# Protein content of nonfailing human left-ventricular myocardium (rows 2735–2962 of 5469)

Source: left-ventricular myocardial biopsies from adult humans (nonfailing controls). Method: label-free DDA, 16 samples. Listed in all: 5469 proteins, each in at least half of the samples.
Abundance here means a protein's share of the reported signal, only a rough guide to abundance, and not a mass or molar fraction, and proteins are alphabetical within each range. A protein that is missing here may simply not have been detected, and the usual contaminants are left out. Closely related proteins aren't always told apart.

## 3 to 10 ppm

| symbol | protein id | protein |
| --- | --- | --- |
| AARSD1 | Q9BTE6 | Alanyl-tRNA editing protein Aarsd1 |
| ABCC10 | Q5T3U5 | ATP-binding cassette sub-family C member 10 |
| ABHD2 | P08910 | Monoacylglycerol lipase ABHD2 |
| ABLIM2 | Q6H8Q1 | Actin-binding LIM protein 2 |
| ACAT2 | Q9BWD1 | Acetyl-CoA acetyltransferase, cytosolic |
| ACBD5 | Q5T8D3 | Acyl-CoA-binding domain-containing protein 5 |
| ACE | P12821 | Angiotensin-converting enzyme |
| ACP6 | Q9NPH0 | Lysophosphatidic acid phosphatase type 6 |
| ACSL4 | O60488 | Long-chain-fatty-acid--CoA ligase 4 |
| ADCY6 | O43306 | Adenylate cyclase type 6 |
| ADH1C | P00326 | Alcohol dehydrogenase 1C |
| ADI1 | Q9BV57 | Acireductone dioxygenase |
| ADPRH | P54922 | ADP-ribosylhydrolase ARH1 |
| ADRM1 | Q16186 | Proteasomal ubiquitin receptor ADRM1 |
| AEBP1 | Q8IUX7 | Adipocyte enhancer-binding protein 1 |
| AFM | P43652 | Afamin |
| AGO1 | Q9UL18 | Protein argonaute-1 |
| AGPS | O00116 | Alkyldihydroxyacetonephosphate synthase, peroxisomal |
| AKTIP | Q9H8T0 | AKT-interacting protein |
| AP1G1 | O43747 | AP-1 complex subunit gamma-1 |
| AP3M1 | Q9Y2T2 | AP-3 complex subunit mu-1 |
| AP5Z1 | O43299 | AP-5 complex subunit zeta-1 |
| APBB1 | O00213 | Amyloid beta precursor protein binding family B member 1 |
| API5 | Q9BZZ5 | Apoptosis inhibitor 5 |
| ARHGEF7 | Q14155 | Rho guanine nucleotide exchange factor 7 |
| ARL2 | P36404 | ADP-ribosylation factor-like protein 2 |
| ARRB1 | P49407 | Beta-arrestin-1 |
| AS3MT | Q9HBK9 | Arsenite methyltransferase |
| ATP7A | Q04656 | Copper-transporting ATPase 1 |
| BAG1 | Q99933 | BAG family molecular chaperone regulator 1 |
| BDH2 | Q9BUT1 | Dehydrogenase/reductase SDR family member 6 |
| BOLA2 | Q9H3K6 | BolA-like protein 2 |
| C12orf57 | Q99622 | Protein C10 |
| C8B | P07358 | Complement component C8 beta chain |
| CARNS1 | A5YM72 | Carnosine synthase 1 |
| CBR3 | O75828 | Carbonyl reductase [NADPH] 3 |
| CCDC144A/CCDC144BP | A2RUR9 | Coiled-coil domain-containing protein 144A |
| CCDC50 | Q8IVM0 | Coiled-coil domain-containing protein 50 |
| CDC5L | Q99459 | Cell division cycle 5-like protein |
| CEFIP | Q711Q0 | Cardiac-enriched FHL2-interacting protein |
| CEP70 | Q8NHQ1 | Centrosomal protein of 70 kDa |
| CHD2 | O14647 | Chromodomain-helicase-DNA-binding protein 2 |
| CHTOP | Q9Y3Y2 | Chromatin target of PRMT1 protein |
| CLEC16A | Q2KHT3 | Protein CLEC16A |
| CLPTM1 | O96005 | Putative lipid scramblase CLPTM1 |
| CNOT1 | A5YKK6 | CCR4-NOT transcription complex subunit 1 |
| COG5 | Q9UP83 | Conserved oligomeric Golgi complex subunit 5 |
| CPSF1 | Q10570 | Cleavage and polyadenylation specificity factor subunit 1 |
| CSNK2A2 | P19784 | Casein kinase II subunit alpha' |
| CTNNBL1 | Q8WYA6 | Beta-catenin-like protein 1 |
| DCPS | Q96C86 | m7GpppX diphosphatase |
| DHCR7 | Q9UBM7 | 7-dehydrocholesterol reductase |
| DMPK | Q09013 | Myotonin-protein kinase |
| DYNC2H1 | Q8NCM8 | Cytoplasmic dynein 2 heavy chain 1 |
| EMB | Q6PCB8 | Embigin |
| ENAH | Q8N8S7 | Protein enabled homolog |
| EPB41 | P11171 | Protein 4.1 |
| ERLEC1 | Q96DZ1 | Endoplasmic reticulum lectin 1 |
| ERMP1 | Q7Z2K6 | Endoplasmic reticulum metallopeptidase 1 |
| EWSR1 | Q01844 | RNA-binding protein EWS |
| FAF1 | Q9UNN5 | FAS-associated factor 1 |
| FASTKD5 | Q7L8L6 | FAST kinase domain-containing protein 5, mitochondrial |
| FDPS | P14324 | Farnesyl pyrophosphate synthase |
| FERMT3 | Q86UX7 | Fermitin family homolog 3 |
| FGF12 | P61328 | Fibroblast growth factor 12 |
| FGR | P09769 | Tyrosine-protein kinase Fgr |
| FMNL1 | O95466 | Formin-like protein 1 |
| FXR2 | P51116 | RNA-binding protein FXR2 |
| GALT | P07902 | Galactose-1-phosphate uridylyltransferase |
| GATD1 | Q8NB37 | Glutamine amidotransferase-like class 1 domain-containing protein 1 |
| GGPS1 | O95749 | Geranylgeranyl pyrophosphate synthase |
| GLIPR2 | Q9H4G4 | Golgi-associated plant pathogenesis-related protein 1 |
| GNAO1 | P09471 | Guanine nucleotide-binding protein G(o) subunit alpha |
| GNPDA2 | Q8TDQ7 | Glucosamine-6-phosphate deaminase 2 |
| GOLGB1 | Q14789 | Golgin subfamily B member 1 |
| GOSR2 | O14653 | Golgi SNAP receptor complex member 2 |
| GSK3A | P49840 | Glycogen synthase kinase-3 alpha |
| GTF3C5 | Q9Y5Q8 | General transcription factor 3C polypeptide 5 |
| H1-3 | P16402 | Histone H1.3 |
| HERC2 | O95714 | E3 ubiquitin-protein ligase HERC2 |
| HOOK3 | Q86VS8 | Protein Hook homolog 3 |
| HTT | P42858 | Huntingtin |
| HYCC1 | Q9BYI3 | Hyccin |
| IFI16 | Q16666 | Gamma-interferon-inducible protein 16 |
| INPP5A | Q14642 | Inositol polyphosphate-5-phosphatase A |
| ITSN2 | Q9NZM3 | Intersectin-2 |
| KIAA0319L | Q8IZA0 | Dyslexia-associated protein KIAA0319-like protein |
| KLHL21 | Q9UJP4 | Kelch-like protein 21 |
| KPNA2 | P52292 | Importin subunit alpha-1 |
| L1CAM | P32004 | Neural cell adhesion molecule L1 |
| LEMD3 | Q9Y2U8 | Inner nuclear membrane protein Man1 |
| LRRFIP2 | Q9Y608 | Leucine-rich repeat flightless-interacting protein 2 |
| LTN1 | O94822 | E3 ubiquitin-protein ligase listerin |
| LYST | Q99698 | Lysosomal-trafficking regulator |
| MAP1S | Q66K74 | Microtubule-associated protein 1S |
| MATN2 | O00339 | Matrilin-2 |
| MDN1 | Q9NU22 | Midasin |
| METTL26 | Q96S19 | Methyltransferase-like 26 |
| MMRN2 | Q9H8L6 | Multimerin-2 |
| MRC1 | P22897 | Macrophage mannose receptor 1 |
| MRPL22 | Q9NWU5 | Large ribosomal subunit protein uL22m |
| MRPL27 | Q9P0M9 | Large ribosomal subunit protein bL27m |
| MRPL28 | Q13084 | Large ribosomal subunit protein bL28m |
| MRPL53 | Q96EL3 | Large ribosomal subunit protein mL53 |
| MRPL55 | Q7Z7F7 | Large ribosomal subunit protein mL55 |
| MRPS18A | Q9NVS2 | Large ribosomal subunit protein mL66 |
| MRRF | Q96E11 | Ribosome-recycling factor, mitochondrial |
| MSI2 | Q96DH6 | RNA-binding protein Musashi homolog 2 |
| MTPAP | Q9NVV4 | Poly(A) RNA polymerase, mitochondrial |
| MYO1D | O94832 | Unconventional myosin-Id |
| NARS2 | Q96I59 | Asparaginyl-tRNA synthetase |
| NCAPG | Q9BPX3 | Condensin complex subunit 3 |
| NENF | Q9UMX5 | Neudesin |
| NGLY1 | Q96IV0 | Peptide-N(4)-(N-acetyl-beta-glucosaminyl)asparagine amidase |
| NLN | Q9BYT8 | Neurolysin, mitochondrial |
| NPC1 | O15118 | NPC intracellular cholesterol transporter 1 |
| NSDHL | Q15738 | Sterol-4-alpha-carboxylate 3-dehydrogenase, decarboxylating |
| NT5DC1 | Q5TFE4 | 5'-nucleotidase domain-containing protein 1 |
| NUP153 | P49790 | Nuclear pore complex protein Nup153 |
| NUP98 | P52948 | Nuclear pore complex protein Nup98-Nup96 |
| OSBPL8 | Q9BZF1 | Oxysterol-binding protein-related protein 8 |
| OSGEP | Q9NPF4 | tRNA N6-adenosine threonylcarbamoyltransferase |
| PABPN1 | Q86U42 | Polyadenylate-binding protein 2 |
| PAIP1 | Q9H074 | Polyadenylate-binding protein-interacting protein 1 |
| PBRM1 | Q86U86 | Protein polybromo-1 |
| PCDH11X/PCDH11Y | Q9BZA7 | Protocadherin-11 X-linked |
| PDLIM7 | Q9NR12 | PDZ and LIM domain protein 7 |
| PFAS | O15067 | Phosphoribosylformylglycinamidine synthase |
| PGM3 | O95394 | Phosphoacetylglucosamine mutase |
| PHKG1 | Q16816 | Phosphorylase b kinase gamma catalytic chain, skeletal muscle/heart isoform |
| PIK3C2A | O00443 | Phosphatidylinositol 4-phosphate 3-kinase C2 domain-containing subunit alpha |
| PLEKHA5 | Q9HAU0 | Pleckstrin homology domain-containing family A member 5 |
| PLEKHO2 | Q8TD55 | Pleckstrin homology domain-containing family O member 2 |
| PLIN2 | Q99541 | Perilipin-2 |
| PLIN5 | Q00G26 | Perilipin-5 |
| PLOD1 | Q02809 | Procollagen-lysine,2-oxoglutarate 5-dioxygenase 1 |
| PLOD3 | O60568 | Multifunctional procollagen lysine hydroxylase and glycosyltransferase LH3 |
| PLXNA1 | Q9UIW2 | Plexin-A1 |
| PLXNB2 | O15031 | Plexin-B2 |
| PMVK | Q15126 | Phosphomevalonate kinase |
| POLR1A | O95602 | DNA-directed RNA polymerase I subunit RPA1 |
| POLR1B | Q9H9Y6 | DNA-directed RNA polymerase I subunit RPA2 |
| POMGNT2 | Q8NAT1 | Protein O-linked-mannose beta-1,4-N-acetylglucosaminyltransferase 2 |
| PPIL3 | Q9H2H8 | Peptidyl-prolyl cis-trans isomerase-like 3 |
| PPP1R13B | Q96KQ4 | Apoptosis-stimulating of p53 protein 1 |
| PPP3CC | P48454 | Serine/threonine-protein phosphatase 2B catalytic subunit gamma isoform |
| PRKAA1 | Q13131 | 5'-AMP-activated protein kinase catalytic subunit alpha-1 |
| PRTN3 | U3KPS2 | Proteinase 3 |
| PSMD9 | O00233 | 26S proteasome non-ATPase regulatory subunit 9 |
| PTK2 | Q05397 | Focal adhesion kinase 1 |
| PYURF | Q96I23 | Protein preY, mitochondrial |
| RAC2 | P15153 | Ras-related C3 botulinum toxin substrate 2 |
| RAD17 | O75943 | Cell cycle checkpoint protein RAD17 |
| RAD50 | Q92878 | DNA repair protein RAD50 |
| RANBP1 | F6WQW2 | Ran-specific GTPase-activating protein |
| RBL1 | P28749 | Retinoblastoma-like protein 1 |
| RBM25 | P49756 | RNA-binding protein 25 |
| RBM4/RBM4B | Q9BWF3 | RNA-binding protein 4 |
| RFTN1 | Q14699 | Raftlin |
| RMDN2 | Q96LZ7 | Regulator of microtubule dynamics protein 2 |
| RPA1 | P27694 | Replication protein A 70 kDa DNA-binding subunit |
| RPL18A | Q02543 | Large ribosomal subunit protein eL20 |
| RPL34 | P49207 | Large ribosomal subunit protein eL34 |
| RPS15 | P62841 | Small ribosomal subunit protein uS19 |
| RRAGA | Q7L523 | Ras-related GTP-binding protein A |
| RSAD1 | Q9HA92 | Radical S-adenosyl methionine domain-containing protein 1, mitochondrial |
| RTN2 | O75298 | Reticulon-2 |
| S100A6 | P06703 | Protein S100-A6 |
| SCFD2 | Q8WU76 | Sec1 family domain-containing protein 2 |
| SCP2D1 | Q9UJQ7 | SCP2 sterol-binding domain-containing protein 1 |
| SCRN1 | Q12765 | Secernin-1 |
| SCRN2 | Q96FV2 | Secernin-2 |
| SDSL | Q96GA7 | Serine dehydratase-like |
| SEC16A | O15027 | Protein transport protein Sec16A |
| SELENOI | Q9C0D9 | Ethanolaminephosphotransferase 1 |
| SENP8 | Q96LD8 | Sentrin-specific protease 8 |
| SERPINB9 | P50453 | Serpin B9 |
| SLC25A19 | Q9HC21 | Mitochondrial thiamine pyrophosphate carrier |
| SLC27A4 | Q6P1M0 | Long-chain fatty acid transport protein 4 |
| SLC2A3/SLC2A14 | P11169 | Solute carrier family 2, facilitated glucose transporter member 3 |
| SLC33A1 | O00400 | Acetyl-coenzyme A transporter 1 |
| SLC41A3 | Q96GZ6 | Solute carrier family 41 member 3 |
| SLC44A1 | Q8WWI5 | Choline transporter-like protein 1 |
| SMAD2 | Q15796 | Mothers against decapentaplegic homolog 2 |
| SNRPA | P09012 | U1 small nuclear ribonucleoprotein A |
| SNW1 | Q13573 | SNW domain-containing protein 1 |
| SNX17 | Q15036 | Sorting nexin-17 |
| SNX18 | Q96RF0 | Sorting nexin-18 |
| SPARCL1 | Q14515 | SPARC-like protein 1 |
| SRM | P19623 | Spermidine synthase |
| SRP72 | O76094 | Signal recognition particle subunit SRP72 |
| STAB1 | Q9NY15 | Stabilin-1 |
| STING1 | Q86WV6 | Stimulator of interferon genes protein |
| STX4 | Q12846 | Syntaxin-4 |
| SULT2A1 | Q06520 | Sulfotransferase 2A1 |
| SUMF2 | Q8NBJ7 | Inactive C-alpha-formylglycine-generating enzyme 2 |
| SYNGR1 | O43759 | Synaptogyrin-1 |
| SYNGR2 | O43760 | Synaptogyrin-2 |
| SYPL2 | Q5VXT5 | Synaptophysin-like protein 2 |
| TAF4 | O00268 | Transcription initiation factor TFIID subunit 4 |
| TAMM41 | Q96BW9 | Phosphatidate cytidylyltransferase, mitochondrial |
| TBC1D15 | Q8TC07 | TBC1 domain family member 15 |
| TBC1D25 | Q3MII6 | TBC1 domain family member 25 |
| TEK | Q02763 | Angiopoietin-1 receptor |
| TIAL1 | Q01085 | Nucleolysin TIAR |
| TMEM263 | Q8WUH6 | Transmembrane protein 263 |
| TMOD3 | Q9NYL9 | Tropomodulin-3 |
| TMT1B | Q6UX53 | Thiol S-methyltransferase TMT1B |
| TMX1 | Q9H3N1 | Thioredoxin-related transmembrane protein 1 |
| TOMM40L | Q969M1 | Mitochondrial import receptor subunit TOM40B |
| TOP2B | Q02880 | DNA topoisomerase 2-beta |
| TRAPPC3 | O43617 | Trafficking protein particle complex subunit 3 |
| TRIM44 | Q96DX7 | Tripartite motif-containing protein 44 |
| TTC1 | Q99614 | Tetratricopeptide repeat protein 1 |
| TUBB3 | Q13509 | Tubulin beta-3 chain |
| UACA | Q9BZF9 | Uveal autoantigen with coiled-coil domains and ankyrin repeats |
| UBE2K | P61086 | Ubiquitin-conjugating enzyme E2 K |
| UBLCP1 | Q8WVY7 | Ubiquitin-like domain-containing CTD phosphatase 1 |
| UBTF | P17480 | Nucleolar transcription factor 1 |
| USP10 | Q14694 | Ubiquitin carboxyl-terminal hydrolase 10 |
| VAMP3 | Q15836 | Vesicle-associated membrane protein 3 |
| VPS13D | Q5THJ4 | Intermembrane lipid transfer protein VPS13D |
| WASF2 | Q9Y6W5 | Actin-binding protein WASF2 |
| WASH3P/WASH2P/WASHC1 | C4AMC7 | Putative WAS protein family homolog 3 |
| WDR91 | A4D1P6 | WD repeat-containing protein 91 |
| WEE1 | P30291 | Wee1-like protein kinase |
| ZNF326 | Q5BKZ1 | DBIRD complex subunit ZNF326 |
| ZW10 | O43264 | Centromere/kinetochore protein zw10 homolog |